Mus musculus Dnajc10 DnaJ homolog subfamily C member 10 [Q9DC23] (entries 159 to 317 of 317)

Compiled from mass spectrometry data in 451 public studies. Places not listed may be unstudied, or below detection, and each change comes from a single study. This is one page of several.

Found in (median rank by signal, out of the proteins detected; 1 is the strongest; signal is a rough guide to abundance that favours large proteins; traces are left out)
MPC3 cells [no. 1800 of 2500 (1 study)]
aorta [no. 2300 of 4400 (3 studies, 2000 to 2500)]
heart left ventricle [no. 2500 of 5100 (2 studies, 2100 to 3000)]
cortical neurons [no. 2700 of 5800 (6 studies, 880 to 4000)]
Ba/F3 cells [no. 2600 of 5300 (2 studies, 2300 to 2900)]
BV-2 cells [no. 2800 of 6200 (3 studies, 2600 to 3400)]
oocytes [no. 2200 of 3700 (3 studies, 2000 to 2400)]
skeletal muscle [no. 2600 of 5100 (4 studies, 1900 to 4900)]
CD4+ T cells [no. 3000 of 7100 (7 studies, 1900 to 3400)]
cultured microglia [no. 3000 of 7000 (1 study)]
right atrium [no. 2700 of 5500 (2 studies, 2600 to 2800)]
visceral adipose tissue [no. 2900 of 6300 (2 studies, 2000 to 3900)]
intestine [no. 3200 of 7600 (3 studies, 2000 to 3900)]
activated CD4+ T cells [no. 2500 of 4600 (2 studies, 2300 to 2800)]
liver-recruited macrophages [no. 2500 of 4600 (1 study)]
T cells [no. 2900 of 6100 (3 studies, 2500 to 3200)]
pancreas [no. 3100 of 7000 (3 studies, 1700 to 3300)]
cytotoxic T cells [no. 3100 of 6700 (4 studies, 2700 to 3900)]
heart [no. 2400 of 4100 (5 studies, 2100 to 2800)]
glomerulus [no. 2700 of 5100 (4 studies, 2200 to 4100)]
cardiomyocytes [no. 2900 of 5800 (2 studies, 2700 to 3100)]
hepatocytes [no. 3200 of 7100 (2 studies, 3000 to 3400)]
left atrium [no. 2800 of 5300 (2 studies, 2700 to 2900)]
embryo [no. 2800 of 5400 (2 studies, 2500 to 3100)]
alveolar type 2 cells [no. 2400 of 3700 (1 study)]
retina [no. 3000 of 6100 (5 studies, 2100 to 5100)]
prefrontal cortex [no. 3100 of 6200 (3 studies, 2500 to 3400)]
brain [no. 3200 of 6600 (19 studies, middle half 3000 to 3800)]
pluripotent stem cells [no. 3300 of 7000 (1 study)]
cerebral cortex [no. 3300 of 6700 (6 studies, 2700 to 4400)]
immortalized macrophages [no. 2800 of 4900 (1 study)]
hippocampal CA pyramidal cell layer [no. 2500 of 3800 (1 study)]
naive CD8+ T cells [no. 2600 of 4300 (1 study)]
osteoclasts [no. 2400 of 3500 (1 study)]
gonadal adipose tissue [no. 3300 of 6400 (1 study)]
CGR8 cells [no. 3200 of 6000 (1 study)]
left ventricle [no. 2900 of 4900 (1 study)]
liver [no. 3200 of 6000 (33 studies, middle half 2600 to 3700)]
E0771 cells [no. 3300 of 6000 (1 study)]
thymus [no. 3800 of 7900 (2 studies, 3600 to 3900)]
immortalized bone marrow-derived macrophages [no. 3000 of 5100 (3 studies, 3000 to 3400)]
preMegE bone marrow progenitors [no. 2800 of 4200 (1 study)]
spleen [no. 3600 of 7000 (10 studies, middle half 2200 to 4400)]
right ventricle [no. 3100 of 5100 (1 study)]
embryonic cerebral cortex [no. 3400 of 6200 (2 studies, 2700 to 4200)]
subcutaneous adipose tissue [no. 4200 of 8700 (1 study)]
small intestine [no. 3500 of 6000 (2 studies, 3200 to 3700)]
sciatic nerve [no. 3700 of 6700 (4 studies, 2100 to 4300)]
forearm bone [no. 3600 of 6400 (1 study)]
neuroblastoma tumor [no. 4100 of 8200 (2 studies, 4100 to 4200)]
preCFU-E bone marrow progenitors [no. 3000 of 4400 (1 study)]
CD8+ T cells [no. 3800 of 6800 (9 studies, middle half 3600 to 4100)]
femur [no. 3600 of 6200 (1 study)]
primary neurons [no. 4400 of 9200 (1 study)]
subcutaneous white adipose tissue [no. 4000 of 7100 (2 studies, 3500 to 4400)]
activated B cells [no. 4200 of 7800 (2 studies, 4000 to 4400)]
pelvis [no. 3800 of 6100 (1 study)]
striatum [no. 4300 of 7800 (3 studies, 2100 to 5300)]
epididymal white adipose tissue [no. 3600 of 5500 (4 studies, 320 to 3900)]
BMA3.1A7 cells [no. 3700 of 5500 (1 study)]
blood myeloid cells [no. 4000 of 6000 (1 study)]
hippocampus [no. 4100 of 6500 (9 studies, middle half 3000 to 4200)]
hypothalamus [no. 4400 of 7100 (3 studies, 3300 to 4600)]
cerebellum [no. 4300 of 6900 (3 studies, 4300 to 4700)]
mast cells [no. 4300 of 6600 (1 study)]
brown adipose tissue [no. 4800 of 7900 (1 study)]
gonadal white adipocytes [no. 4800 of 7600 (1 study)]

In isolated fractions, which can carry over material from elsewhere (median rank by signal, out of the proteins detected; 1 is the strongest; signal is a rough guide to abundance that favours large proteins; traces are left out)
Engelbreth-Holm-Swarm sarcoma, extracellular matrix [no. 93 of 1600 (1 study)]
Matrigel, extracellular matrix [no. 61 of 460 (1 study)]
brain endothelial cells, extracellular vesicles [no. 580 of 4900 (1 study)]
bone marrow, membranes [no. 810 of 8500 (1 study)]
embryonic fibroblasts, membranes [no. 590 of 3700 (1 study)]
small intestinal epithelial cells, membranes [no. 780 of 6400 (1 study)]
embryonic stem cells, chromatin [no. 960 of 7900 (1 study)]
bone marrow-derived dendritic cells, phagosomes [no. 590 of 2300 (1 study)]
iKras PDAC cells, RNA-bound proteins (OOPS interface) [no. 590 of 2200 (1 study)]
J774 macrophages, light membranes [no. 800 of 3100 (1 study)]
GT1-7 cells, light organelle pellet [no. 890 of 3500 (1 study)]
8661 pancreatic cancer cells, culture medium [no. 780 of 2600 (1 study)]
C2C12 cells, nucleus [no. 1300 of 5800 (1 study)]
GT1-7 cells, mitochondria [no. 1000 of 3400 (1 study)]
C2C12 cells, cytoplasm [no. 1400 of 6900 (1 study)]
primary myoblasts, cytoplasm [no. 1100 of 3800 (1 study)]
hepatic stellate cells, membranes [no. 1100 of 3900 (1 study)]
mesothelial cells, membranes [no. 1600 of 6000 (1 study)]
brain microvessels, microvascular fragments [no. 2200 of 9100 (1 study)]

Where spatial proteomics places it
endoplasmic reticulum [cortical neurons, primary neurons]
endoplasmic reticulum and golgi apparatus [E14TG2a cells]

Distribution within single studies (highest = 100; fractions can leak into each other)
BV-2 cells 100, cultured microglia 69, microglia 20
small intestine 100, stomach 89, large intestine 79, spleen 62, down to kidney 26
dorsal root ganglion 100, dorsal spinal cord 49, sciatic nerve 43, paw skin 34
fractions of neural stem cells: nucleus 100, whole 51, cytosol 20
fractions of 4T1 cells: motile vesicles 100, blebbisomes 18, 2800 g pellet 17, large extracellular vesicles 7, down to small extracellular vesicles 2

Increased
primary B cells from mouse lymph nodes, activated in culture; LPS + IL-4 stimulation vs naive: 2.9x (n=3)
interscapular brown adipose tissue of mice; high-fat diet vs normal chow diet: 1.4x (n=4)
C2C12 mouse myotubes; sorafenib vs DMSO: 1.9x (n=3)
FFPE colon tissue of mice; DSS colitis vs untreated: 1.7x (n=3)
EpCAM+ colonic epithelial cells sorted from distal colon of C57BL/6 mice; wild-type C. rodentium-attached cells (6 dpi) vs uninfected: 1.7x (n=3)
EpCAM+ colonic epithelial cells sorted from distal colon of C57BL/6 mice; CRM12 C. rodentium-attached cells (6 dpi) vs uninfected: 1.8x (n=3)
mouse embryonic fibroblasts and early iPSC colonies during reprogramming with Yamanaka factors; CYLD-deficient vs wild-type, day 3 of reprogramming: 1.6x (n=3)
epididymal visceral white adipose tissue of mice; 8 weeks high-fat diet vs 8 weeks regular chow: 3.5x (n=5)
epididymal visceral white adipose tissue of mice; 4 weeks high-fat diet then 4 weeks chow vs 8 weeks regular chow: 3x (n=5)
hearts of mice; AAV wild-type Rbm20 vs PBS, in wild-type mice: 1.4x (n=4)
hearts of mice; Rbm20-R636Q homozygous (DCM) vs wild type, both given PBS: 1.4x (n=4)
immortalized bone-marrow-derived macrophages from mice; Pam3CSK4 (100 ng/mL, 6 h) vs untreated: 1.7x (n=3)
immortalized bone-marrow-derived macrophages from mice; Pam3CSK4 priming then transfected Kdo2-lipid A vs untreated: 2.2x (n=3)
intestinal epithelial cells isolated from the colon of mice; wild-type Citrobacter rodentium infection vs uninfected: 1.4x (n=2)
extracted fraction of kidneys from mice; Pkd1nl/nl vs wild type: 4.6x (n=4)
kidney of mice with hepatocyte-specific Uox deletion and control mice; liver-specific Uox knockout vs control: 1.6x (n=6)
mitochondria isolated from liver of adult C3H/HeJ mice; DEN-induced tumor vs saline-treated liver: 9.4x (n=8)
mitochondria isolated from liver of adult C3H/HeJ mice; DEN-induced tumor vs nontumor tissue of DEN-treated mice: 7x (n=9)
livers of 5-week-old HyD-LIR flox/flox mice; hepatocyte-specific HyD-LIR-Venus expression (Alb-Cre) vs HyD-LIR flox/flox control without Cre: 4.1x
liver of mice; CDAHFD vs regular chow: 1.8x (n=6)
liver of male C57BL/6 mice; CCl4 vs olive oil control: 1.8x (n=3)
livers of adult female mice after 24 h fasting; hepatocyte Tsc1 knockout with RagA GTP vs wild type: 1.6x (n=4)
liver of mice; advanced NASH (fibrotic) vs normal: 1.8x (n=8)
cytoplasmic fraction of livers from 3-month-old C57BL/6 mice; hepatocyte-specific Atg7 knockout vs control: 4.7x
cytoplasmic fraction of livers from 3-month-old C57BL/6 mice; hepatocyte Atg7 knockout with p62 S351A vs control: 4.1x
lung tissue of mice; bleomycin vs saline, in Vcan heterozygous mice: 1.7x (n=3)
right ventricle of mice; Pkp2 conditional knockout vs control: 1.3x (n=5)
sorted male germ cells from mouse testis; zygotene vs leptotene spermatocytes: 2.5x (n=3)
murine T cells; hypoxia vs normoxia, wild type: 1.8x (n=4)

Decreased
secreted proteins in concentrated culture supernatant of mouse 9091 pancreatic cancer cells; trametinib plus nintedanib (3 days) vs untreated: 1.6x (n=3)
secreted proteins in concentrated culture supernatant of mouse 9091 pancreatic cancer cells; trametinib plus nintedanib (7 days) vs untreated: 1.6x (n=3)
primary B cells from mouse lymph nodes; activated vs naive: 3.5x (n=3)
blastocysts from C57BL/6J female x PWK/PhJ male mice, cultured in vitro from 8-cell embryos vs full-grown oocytes of C57BL/6J female mice; blastocyst vs full-grown oocyte: 2.1x (n=2)
single pre-implantation mouse embryos; FOXO inhibitor vs none, both with L-carnitine under mTOR inhibitor for 5 days: quantified only in 5 d mTORi + carnitine (n=5)
brain of C57BL/6J mice; 4 weeks vs 1 week of age: 1.6x (n=9)
mouse embryonic fibroblasts and early iPSC colonies during reprogramming with Yamanaka factors; day 3 vs day 0 of reprogramming, CYLD-deficient: 1.7x (n=3)
mouse E14Tg2a embryonic stem cells; epiblast-like stem cells (72 h) vs 2iL ground state: 1.6x (n=3)
mouse E14Tg2a embryonic stem cells; 2iL to serum/LIF for 3 days vs 2iL: 1.5x (n=3)
neutrophils differentiated from mouse Hoxb8 cells for 4 days vs mouse Hoxb8 cell-derived progenitors, before differentiation; day 4 neutrophils vs day 0 progenitors, control cells: 2x (n=3)
mini-gut organoids grown from mouse Lgr5+ intestinal stem cells in Matrigel; differentiated enterocyte-like state (Wnt inhibition with IWP-2) vs crypt-like state (Wnt stimulation with CHIR99021): 1.6x (n=3)
mini-gut organoids grown in Matrigel from mouse Lgr5+ intestinal stem cells; differentiated (Wnt inhibition, IWP-2) vs crypt-like (Wnt stimulation, CHIR99021): 1.6x (n=3)
kidney of C57BL/6J mice; 4 weeks vs 1 week of age: 2.3x (n=10)
Lin-negative leukemia stem cells sorted from spleens of leukemic mice; Slc6a6 (TauT) knockout vs wild type: 1.5x (n=5)
liver of male C57BL/6 mice; NPLC0393 vs no NPLC0393, both with CCl4: 1.5x (n=3)
liver of C57BL/6J mice; 4 weeks vs 1 week of age: 2x (n=10)
cytoplasmic fraction of livers from 3-month-old C57BL/6 mice; p62 T352A knock-in vs p62 wild type, both with hepatocyte Atg7 knockout: 2.1x
allograft tumors of mouse melanoma cells grown in C57BL/6 mice; Ndufs4 knockout vs non-targeting control: 1.3x (n=4)
testes of adult mice; Mov10l1 conditional knockout vs littermate control: 1.8x (n=5)

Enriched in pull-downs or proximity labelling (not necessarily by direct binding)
lysates of differentiated mouse CAD cells; NET RNA probe pull-down vs FLUC RNA probe pull-down: 3.4x (n=4)
affinity pull-downs from cultured mouse cells; wild-type bait pull-down vs control pull-down: 56x (n=3)
anti-FLAG pull-downs from Atg7 knockout mouse embryonic fibroblasts; ATG7(1) pull-down vs empty vector pull-down: 2.6x (n=3)
anti-FLAG pull-downs from Atg7 knockout mouse embryonic fibroblasts; ATG7(2) pull-down vs empty vector pull-down: 8.1x (n=3)
lysates of differentiated mouse Neuro-2a cells; NET RNA probe pull-down vs FLUC RNA probe pull-down: 2.4x (n=4)

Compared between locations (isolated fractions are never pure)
extracellular vesicles from mouse 4T1 breast cancer cells; MoVes vs small EVs: 58x higher (n=3)
extracellular vesicles from mouse 4T1 breast cancer cells; MoVes vs large EVs: 12x higher (n=3)
Mus musculus; brain capillary fraction vs whole brain lysate: 2.9x higher (n=4)
Mus musculus; isolated brain endothelial cells vs full brain tissue: 2.7x higher (n=4)
Mus musculus; cTECs vs mTECs: 1.3x lower (n=3)
Mus musculus; dorsal spinal cord vs dorsal root ganglia: 2x lower (n=6)
FACS-sorted cells from mouse embryonic stem cell-derived gastruloids; BFP-positive vs reporter-negative cells: 2x lower (n=3)
mouse neural stem cells; nucleus vs whole cell input: 1.8x higher (n=4)
mouse neural stem cells; nucleus vs cytosol: 4.5x higher (n=4)
Mus musculus; outer nuclear layer vs photoreceptor segments, in control mice: 34x lower (n=6)
heart tissue of mice; right atrium vs right ventricle: 1.6x higher (n=3)
soleus muscle of mice, dissected into parts; tendon vs central muscle: 3.2x higher (n=4)
soleus muscle of mice, dissected into parts; tendon vs muscle-tendon junction: 2.5x higher (n=4)